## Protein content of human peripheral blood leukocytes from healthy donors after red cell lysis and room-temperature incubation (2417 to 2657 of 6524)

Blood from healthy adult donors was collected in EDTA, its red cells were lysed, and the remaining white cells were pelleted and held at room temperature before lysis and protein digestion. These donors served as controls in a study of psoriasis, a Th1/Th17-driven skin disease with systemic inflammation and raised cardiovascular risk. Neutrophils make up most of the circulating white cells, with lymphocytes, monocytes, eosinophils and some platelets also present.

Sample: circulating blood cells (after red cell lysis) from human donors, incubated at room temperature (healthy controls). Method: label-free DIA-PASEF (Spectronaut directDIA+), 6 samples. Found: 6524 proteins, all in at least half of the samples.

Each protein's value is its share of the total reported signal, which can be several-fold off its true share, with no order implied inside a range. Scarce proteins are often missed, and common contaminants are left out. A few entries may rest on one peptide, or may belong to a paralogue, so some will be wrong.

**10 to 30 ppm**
Lysophosphatidylserine lipase ABHD12 (ABHD12) [Q8N2K0]; Isobutyryl-CoA dehydrogenase, mitochondrial (ACAD8) [Q9UKU7]; Short/branched chain specific acyl-CoA dehydrogenase, mitochondrial (ACADSB) [P45954]; Acyl-coenzyme A thioesterase 13 (ACOT13) [Q9NPJ3]; Acetyl-coenzyme A synthetase 2-like, mitochondrial (ACSS1) [Q9NUB1]; Beta-centractin (ACTR1B) [P42025]; S-adenosylhomocysteine hydrolase-like protein 1 (AHCYL1) [O43865]; Alpha-protein kinase 2 (ALPK2) [Q86TB3]; AP-2 complex subunit sigma (AP2S1) [P53680]; Apolipoprotein C-I (APOC1) [P02654]; Apolipoprotein L2 (APOL2) [Q9BQE5]; AT-rich interactive domain-containing protein 3A (ARID3A) [Q99856]; Activating signal cointegrator 1 complex subunit 2 (ASCC2) [Q9H1I8]; Endoplasmic reticulum transmembrane helix translocase (ATP13A1) [Q9HD20]; V-type proton ATPase subunit F (ATP6V1F) [Q16864]; Lipid droplet-regulating VLDL assembly factor AUP1 (AUP1) [Q9Y679]; Beta-1,4-galactosyltransferase 1 (B4GALT1) [P15291]; BAG family molecular chaperone regulator 1 (BAG1) [Q99933]; Tyrosine-protein kinase BAZ1B (BAZ1B) [Q9UIG0]; calcium/calmodulin-dependent protein kinase (CAMK2D) [A0A8V8TN60]; Caspase-6 (CASP6) [P55212]; CD177 antigen (CD177) [Q8N6Q3].
T-cell surface glycoprotein CD3 gamma chain (CD3G) [P09693]; Parafibromin (CDC73) [Q6P1J9]; CDKN2A-interacting protein (CDKN2AIP) [Q9NXV6]; Protein CDV3 homolog (CDV3) [Q9UKY7]; Cell surface hyaluronidase CEMIP2 (CEMIP2) [Q9UHN6]; Complement factor B (CFB) [P00751]; CGG triplet repeat-binding protein 1 (CGGBP1) [Q9UFW8]; Choline/ethanolamine kinase (CHKB) [Q9Y259]; Charged multivesicular body protein 6 (CHMP6) [Q96FZ7]; Protein farnesyltransferase subunit beta (CHURC1-FNTB) [B4DL54]; H(+)/Cl(-) exchange transporter 7 (CLCN7) [P51798]; C-type lectin domain family 4 member D (CLEC4D) [Q8WXI8]; C-type lectin domain family 4 member E (CLEC4E) [Q9ULY5]; Carboxymethylenebutenolidase homolog (CMBL) [Q96DG6]; Cx9C motif-containing protein 4 (CMC4) [P56277]; CNK3/IPCEF1 fusion protein (CNK3/IPCEF1/IPCEF1) [G9CGD6]; COMM domain-containing protein 10 (COMMD10) [Q9Y6G5]; COMM domain-containing protein 7 (COMMD7) [Q86VX2]; COP9 signalosome complex subunit 6 (COPS6) [Q7L5N1]; Cleavage and polyadenylation specificity factor subunit 2 (CPSF2) [Q9P2I0]; Beta/gamma crystallin domain-containing protein 1 (CRYBG1) [Q9Y4K1]; Transcriptional repressor CTCF (CTCF) [P49711].
CWF19-like protein 1 (CWF19L1) [Q69YN2]; Uncharacterized protein CXorf38 (CXorf38) [Q8TB03]; Cytochrome b5 reductase 4 (CYB5R4) [Q7L1T6]; Cytochrome P450 11B2, mitochondrial (CYP11B2) [P19099]; DDB1- and CUL4-associated factor 11 (DCAF11) [Q8TEB1]; Dynactin subunit 4 (DCTN4) [Q9UJW0]; DCN1-like protein 1 (DCUN1D1) [Q96GG9]; N(G),N(G)-dimethylarginine dimethylaminohydrolase 1 (DDAH1) [O94760]; DDRGK domain-containing protein 1 (DDRGK1) [Q96HY6]; ATP-dependent RNA helicase DDX24 (DDX24) [Q9GZR7]; Dehydrogenase/reductase SDR family member 4 (DHRS4) [Q9BTZ2]; Disco-interacting protein 2 homolog A (DIP2A) [Q14689]; Disks large-associated protein 4 (DLGAP4) [Q9Y2H0]; Dolichol-phosphate mannosyltransferase subunit 3 (DPM3) [Q9P2X0]; Dynein light chain roadblock-type 1 (DYNLRB1) [Q9NP97]; Enoyl-CoA hydratase, mitochondrial (ECHS1) [P30084]; Eukaryotic translation elongation factor 1 epsilon-1 (EEF1E1) [O43324]; Eukaryotic translation initiation factor 1 (EIF1) [P41567]; Eukaryotic translation initiation factor 2A (EIF2A) [Q9BY44]; Eukaryotic translation initiation factor 4E (EIF4E) [P06730]; Endonuclease domain-containing 1 protein (ENDOD1) [O94919]; Erbb2 interacting protein (ERBIN) [A0A8V8TML0].
Exosome complex component RRP41 (EXOSC4) [Q9NPD3]; Mitochondrial fission 1 protein (FIS1) [Q9Y3D6]; Peptidyl-prolyl cis-trans isomerase FKBP1B (FKBP1B) [P68106]; FLYWCH family member 2 (FLYWCH2) [Q96CP2]; FRY like transcription coactivator (FRYL) [A0A2C9F2R7]; GA-binding protein alpha chain (GABPA) [Q06546]; GTPase-activating protein and VPS9 domain-containing protein 1 (GAPVD1) [Q14C86]; Stalled ribosome sensor GCN1 (GCN1) [Q92616]; ADP-ribosylation factor-binding protein GGA1 (GGA1) [Q9UJY5]; Geranylgeranyl pyrophosphate synthase (GGPS1) [O95749]; GTPase IMAP family member 1 (GIMAP1) [Q8WWP7]; Glioma pathogenesis-related protein 1 (GLIPR1) [P48060]; GMP reductase 1 (GMPR) [P36959]; Guanine nucleotide-binding protein G(z) subunit alpha (GNAZ) [P19086]; Guanine nucleotide-binding protein G(I)/G(S)/G(O) subunit gamma-10 (GNG10) [P50151]; Transcription initiation factor IIB (GTF2B) [Q00403]; Granzyme K (GZMK) [P49863]; Haloacid dehalogenase-like hydrolase domain-containing protein 2 (HDHD2) [Q9H0R4]; Adenosine 5'-monophosphoramidase HINT2 (HINT2) [Q9BX68]; HLA class II histocompatibility antigen, DRB1 beta chain (HLA-DRB1) [P01911]; Heterogeneous nuclear ribonucleoprotein A0 (HNRNPA0) [Q13151]; Heterogeneous nuclear ribonucleoprotein H2 (HNRNPH2) [P55795].
Heterogeneous nuclear ribonucleoprotein L-like (HNRNPLL) [Q8WVV9]; HCLS1-binding protein 3 (HS1BP3) [Q53T59]; (3R)-3-hydroxyacyl-CoA dehydrogenase (HSD17B8) [Q92506]; Putative hydroxypyruvate isomerase (HYI) [Q5T013]; Iron-sulfur cluster assembly factor IBA57, mitochondrial (IBA57) [Q5T440]; Immunoglobulin heavy constant alpha 1 (IGHA1) [P01876]; Immunoglobulin heavy constant mu (IGHM) [P01871]; Inhibitor of nuclear factor kappa-B kinase subunit beta (IKBKB) [O14920]; Inositol polyphosphate-4-phosphatase type I A (INPP4A) [Q96PE3]; Integrator complex subunit 5 (INTS5) [Q6P9B9]; Interferon regulatory factor 3 (IRF3) [Q14653]; Ubiquitin-like protein ISG15 (ISG15) [P05161]; Protein IWS1 homolog (IWS1) [Q96ST2]; Protein jagunal homolog 1 (JAGN1) [Q8N5M9]; Junctional adhesion molecule C (JAM3) [Q9BX67]; Uncharacterized protein KIAA0040 (KIAA0040) [Q15053]; Trans-3-hydroxy-L-proline dehydratase (L3HYPDH) [Q96EM0]; Serine beta-lactamase-like protein LACTB, mitochondrial (LACTB) [P83111]; Ragulator complex protein LAMTOR5 (LAMTOR5) [O43504]; Tyrosine-protein kinase Lck (LCK) [P06239]; Galectin-3-binding protein (LGALS3BP) [Q08380]; Lysophosphatidylcholine acyltransferase 1 (LPCAT1) [Q8NF37].
Amine oxidase [flavin-containing] B (MAOB) [P27338]; Mitogen-activated protein kinase kinase kinase 2 (MAP3K2) [Q9Y2U5]; Mitogen-activated protein kinase kinase kinase 3 (MAP3K3) [Q99759]; Mitogen-activated protein kinase kinase kinase 5 (MAP3K5) [Q99683]; MARCKS-related protein (MARCKSL1) [P49006]; Methionine aminopeptidase 2 (METAP2) [P50579]; Mixed lineage kinase domain-like protein (MLKL) [Q8NB16]; Mannose-6-phosphate isomerase (MPI) [P34949]; Methylthioribose-1-phosphate isomerase (MRI1) [Q9BV20]; Large ribosomal subunit protein bL12m (MRPL12) [P52815]; NADH-ubiquinone oxidoreductase chain 2 (MT-ND2) [P03891]; Microtubule cross-linking factor 2 (MTCL2) [O94964]; Unconventional myosin-Va (MYO5A) [A0A8J8YWI7]; Gamma-soluble NSF attachment protein (NAPG) [Q99747]; NADH dehydrogenase [ubiquinone] 1 alpha subcomplex subunit 7 (NDUFA7) [O95182]; Acyl carrier protein, mitochondrial (NDUFAB1) [O14561]; NADH dehydrogenase [ubiquinone] 1 beta subcomplex subunit 4 (NDUFB4) [O95168]; NADH dehydrogenase [ubiquinone] 1 beta subcomplex subunit 7 (NDUFB7) [P17568]; NADH dehydrogenase [ubiquinone] iron-sulfur protein 4, mitochondrial (NDUFS4) [O43181]; Adaptin ear-binding coat-associated protein 1 (NECAP1) [Q8NC96]; Neudesin (NENF) [Q9UMX5]; Protein NipSnap homolog 1 (NIPSNAP1) [Q9BPW8].
BOS complex subunit NOMO1 (NOMO1) [Q15155]; 5'(3')-deoxyribonucleotidase, cytosolic type (NT5C) [Q8TCD5]; NudC domain-containing protein 1 (NUDCD1) [Q96RS6]; U8 snoRNA-decapping enzyme (NUDT16) [Q96DE0]; Diphosphoinositol polyphosphate phosphohydrolase 1 (NUDT3) [O95989]; Nuclear pore complex protein Nup107 (NUP107) [P57740]; Nuclear pore complex protein Nup155 (NUP155) [O75694]; Nuclear pore complex protein Nup205 (NUP205) [Q92621]; Nucleoporin Nup37 (NUP37) [Q8NFH4]; Nuclear RNA export factor 1 (NXF1) [Q9UBU9]; OCIA domain-containing protein 1 (OCIAD1) [Q9NX40]; ORM1-like protein 2 (ORMDL2/ORMDL3/ORMDL1) [Q53FV1]; Oxysterol-binding protein-related protein 11 (OSBPL11) [Q9BXB4]; Oxysterol-binding protein-related protein 2 (OSBPL2) [Q9H1P3]; Oxidation resistance protein 1 (OXR1) [Q8N573]; Polyadenylate-binding protein 4 (PABPC4) [Q13310]; Polyadenylate-binding protein-interacting protein 1 (PAIP1) [Q9H074]; Phosphatidylcholine transfer protein (PCTP) [Q9UKL6]; Programmed cell death protein 5 (PDCD5) [O14737]; cGMP-specific 3',5'-cyclic phosphodiesterase (PDE5A) [O76074]; Prefoldin subunit 1 (PFDN1) [O60925]; Prefoldin subunit 4 (PFDN4) [Q9NQP4].
14 kDa phosphohistidine phosphatase (PHPT1) [Q9NRX4]; PITH domain-containing protein 1 (PITHD1) [Q9GZP4]; 1-phosphatidylinositol 4,5-bisphosphate phosphodiesterase delta-1 (PLCD1) [P51178]; Pleckstrin homology domain-containing family A member 2 (PLEKHA2) [Q9HB19]; Phosphomevalonate kinase (PMVK) [Q15126]; DNA-directed RNA polymerases I, II, and III subunit RPABC1 (POLR2E) [P19388]; POTE ankyrin domain family member F (POTEF) [A5A3E0]; Peptidyl-prolyl cis-trans isomerase E (PPIE) [Q9UNP9]; Serine/threonine-protein phosphatase 4 regulatory subunit 3A (PPP4R3A) [Q6IN85]; 5'-AMP-activated protein kinase subunit beta-1 (PRKAB1) [Q9Y478]; Protein arginine N-methyltransferase 1 (PRMT1) [Q99873]; Protein PRRC1 (PRRC1) [Q96M27]; Exopolyphosphatase PRUNE1 (PRUNE1) [Q86TP1]; PH and SEC7 domain-containing protein 4 (PSD4) [Q8NDX1]; 26S proteasome non-ATPase regulatory subunit 14 (PSMD14) [O00487]; Prostaglandin reductase 1 (PTGR1) [Q14914]; Protein tyrosine phosphatase type IVA 2 (PTP4A2) [Q12974]; Partner of Y14 and mago (PYM1) [Q9BRP8]; Ras-related protein Rab-1A (RAB1A) [P62820]; RAF proto-oncogene serine/threonine-protein kinase (RAF1) [P04049]; Rap1 GTPase-activating protein 2 (RAP1GAP2) [Q684P5]; RNA-binding protein 3 (RBM3) [P98179].
Protein RER1 (RER1) [O15258]; Rho-related GTP-binding protein RhoB (RHOB) [P62745]; Chaperone Ric-8A (RIC8A) [Q9NPQ8]; Regulator of microtubule dynamics protein 1 (RMDN1) [Q96DB5]; E3 ubiquitin-protein ligase RNF31 (RNF31) [Q96EP0]; Replication protein A 32 kDa subunit (RPA2) [P15927]; Ribosomal protein S6 kinase alpha-5 (RPS6KA5) [O75582]; RNA transcription, translation and transport factor protein (RTRAF) [Q9Y224]; Small COPII coat GTPase SAR1B (SAR1B) [Q9Y6B6]; U4/U6.U5 tri-snRNP-associated protein 1 (SART1) [O43290]; Lysosome membrane protein 2 (SCARB2) [Q14108]; Succinate dehydrogenase [ubiquinone] cytochrome b small subunit, mitochondrial (SDHD) [O14521]; Antithrombin-III (SERPINC1) [P01008]; Splicing factor 3B subunit 6 (SF3B6) [Q9Y3B4]; SH3 domain-binding glutamic acid-rich-like protein 2 (SH3BGRL2) [Q9UJC5]; Src kinase-associated phosphoprotein 1 (SKAP1) [Q86WV1]; Solute carrier family 12 member 6 (SLC12A6) [Q9UHW9]; Solute carrier family 15 member 4 (SLC15A4) [Q8N697]; Zinc transporter 7 (SLC30A7) [Q8NEW0]; Solute carrier family 67 member A1 (SLC67A1) [Q96BI1]; Schlafen family member 5 (SLFN5) [Q08AF3]; Mothers against decapentaplegic homolog 4 (SMAD4) [Q13485].
SWI/SNF-related matrix-associated actin-dependent regulator of chromatin subfamily E member 1 (SMARCE1) [Q969G3]; Survival of motor neuron-related-splicing factor 30 (SMNDC1) [O75940]; Sorting nexin-18 (SNX18) [Q96RF0]; Spermatogenesis-associated protein 13 (SPATA13) [Q96N96]; Signal peptidase complex subunit 2 (SPCS2) [Q15005]; Sperm antigen with calponin homology and coiled-coil domains 1 (SPECC1) [A0A7I2V416]; Signal recognition particle subunit SRP54 (SRP54) [P61011]; Serine/arginine-rich splicing factor 9 (SRSF9) [Q13242]; Signal transducer and activator of transcription 6 (STAT6) [P42226]; Small VCP/p97-interacting protein (SVIP) [Q8NHG7]; TGF-beta-activated kinase 1 and MAP3K7-binding protein 1 (TAB1) [Q15750]; Antigen peptide transporter 2 (TAP2) [X5CMH5]; Deoxyribonuclease TATDN1 (TATDN1) [Q6P1N9]; TBC1 domain family member 15 (TBC1D15) [Q8TC07]; Probable tRNA(His) guanylyltransferase (THG1L) [Q9NWX6]; Thimet oligopeptidase (THOP1) [P52888]; Transmembrane 9 superfamily member 2 (TM9SF2) [Q99805]; Protein lifeguard 3 (TMBIM1) [Q969X1]; Transmembrane channel-like protein 8 (TMC8) [Q8IU68]; EKC/KEOPS complex subunit TP53RK (TP53RK) [Q96S44]; Tumor protein D52 (TPD52) [P55327]; Thiopurine S-methyltransferase (TPMT) [P51580].
Trafficking protein particle complex subunit 2-like protein (TRAPPC2L) [Q9UL33]; Trafficking protein particle complex subunit 5 (TRAPPC5) [Q8IUR0]; TRIO and F-actin-binding protein (TRIOBP) [Q9H2D6]; Transient receptor potential cation channel subfamily V member 2 (TRPV2) [Q9Y5S1]; Ubiquilin-4 (UBQLN4) [Q9NRR5]; UBX domain-containing protein 7 (UBXN7) [O94888]; Ubiquitin carboxyl-terminal hydrolase 24 (USP24) [Q9UPU5]; Deubiquitinating protein VCPIP1 (VCPIP1) [Q96JH7]; Vacuole membrane protein 1 (VMP1) [Q96GC9]; VPS11 [A0A087WXL6]; WASH complex subunit 2A (WASHC2A) [Q641Q2]; WW domain-binding protein 11 (WBP11) [Q9Y2W2]; WD repeat-containing protein 26 (WDR26) [A0A499FIZ0]; Protein wntless homolog (WLS) [Q5T9L3]; DNA repair protein XRCC1 (XRCC1) [P18887]; Synaptobrevin homolog YKT6 (YKT6) [O15498]; Zinc finger and BTB domain-containing protein 11 (ZBTB11) [O95625]; Zinc finger CCCH domain-containing protein 3 (ZC3H3) [Q8IXZ2]; Zinc finger FYVE domain-containing protein 16 (ZFYVE16) [Q7Z3T8]; Abscission/NoCut checkpoint regulator (ZFYVE19) [Q96K21]; Zinc finger and SCAN domain-containing protein 29 (ZSCAN29) [Q8IWY8].